# ALDH5F1 (Succinate-semialdehyde dehydrogenase), Glycine max

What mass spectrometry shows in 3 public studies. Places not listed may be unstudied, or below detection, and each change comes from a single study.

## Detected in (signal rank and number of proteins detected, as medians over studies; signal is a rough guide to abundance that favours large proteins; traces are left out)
alternative protein food	no. 310 of 4300 (1 study)
seed	no. 640 of 3500 (1 study)
root	no. 2800 of 5500 (1 study)